GRXC2, Glutaredoxin-C2 in Arabidopsis thaliana [Q9FNE2]

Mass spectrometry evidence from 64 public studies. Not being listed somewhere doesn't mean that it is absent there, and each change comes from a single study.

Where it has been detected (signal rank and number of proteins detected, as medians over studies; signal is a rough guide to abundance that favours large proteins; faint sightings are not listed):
cell suspension culture; #460 of 4800 (1 study)
leaf; #430 of 2500 (15 studies, middle half 290 to 740)
cultured cells; #500 of 3500 (3 studies, 54 to 980)
leaf trichomes; #400 of 940 (1 study)
seed; #890 of 4600 (2 studies, 290 to 1500)
leaf epidermis (Arabidopsis thaliana with Fusarium graminearum); #840 of 3600 (1 study)
seedling (Arabidopsis thaliana with Actinacidiphila cocklensis); #690 of 2400 (1 study)
rosette; #710 of 2500 (5 studies, 460 to 2400)
seedling; #930 of 4000 (17 studies, middle half 570 to 1300)
seedling (Arabidopsis thaliana with Actinacidiphila bryophytorum); #810 of 2400 (1 study)
mature pollen; #1100 of 3700 (1 study)
leaf epidermis; #1100 of 3700 (1 study)
whole plant; #1300 of 4600 (5 studies, 540 to 1600)
dry seed; #1100 of 2800 (1 study)
root; #1600 of 4700 (6 studies, 370 to 4100)
shoot; #1500 of 4100 (4 studies, 1100 to 1800)

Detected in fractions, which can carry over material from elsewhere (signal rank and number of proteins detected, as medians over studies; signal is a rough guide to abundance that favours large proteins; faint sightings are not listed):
cell suspension culture, soluble fraction; #55 of 6000 (1 study)
germinating seed, heat-stable proteome; #66 of 490 (1 study)
seed, heat-stable proteome; #58 of 250 (1 study)
seedling, heat-stable proteome; #99 of 650 (1 study)
seed, monosomes; #370 of 6300 (1 study)
leaf apoplast, apoplastic fluid (Arabidopsis thaliana with Albugo laibachii); #220 of 2000 (1 study)
leaf apoplast, apoplastic fluid; #320 of 1400 (2 studies, 260 to 390)
leaf apoplast, apoplastic fluid (Arabidopsis thaliana with Albugo candida); #390 of 2000 (1 study)
hypocotyl, cytosol; #530 of 2900 (1 study)
seed, polysomes; #1400 of 6400 (1 study)

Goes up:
150 mM NaCl for 2 days vs untreated, in Col-0 — seedlings of Arabidopsis thaliana Col-0 — 2.1-fold (n=3)
lincomycin vs untreated, in Col-0 — 6-day-old Arabidopsis thaliana Col-0 seedlings — 1.6-fold (n=3)
var1-1 mutant vs wild type, under cold stress at 12 °C — whole Arabidopsis thaliana plants — 2-fold (n=3)
light-grown vs dark-grown — Arabidopsis thaliana cell suspension cultures — 1.6-fold (n=4)

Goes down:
phosphite vs phosphate-starved — Arabidopsis thaliana suspension cell cultures — 2.1-fold (n=4)
72 h white light vs 0 h (etiolated) — whole seedlings of Arabidopsis thaliana Col-0 grown 3 days in the dark — 1.5-fold (n=3)
96 h white light vs 0 h (etiolated) — whole seedlings of Arabidopsis thaliana Col-0 grown 3 days in the dark — 1.6-fold (n=3)
Actinacidiphila cocklensis inoculation vs mock inoculation, in chs5 mutant — axenic Arabidopsis thaliana seedlings grown in vitro for 24 days — 1.7-fold (n=3)

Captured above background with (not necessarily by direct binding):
BIN2-YFP-TurboID vs YFP-YFP-TurboID proximity labeling — transgenic Arabidopsis thaliana seedlings expressing TurboID fusions, grown 16 days on 14N or 15N medium — 6.4-fold (n=2)
SWP73B-YFP pull-down vs YFP-only control — anti-GFP pull-downs from three-week-old Arabidopsis thaliana plants — 2.5-fold (n=6)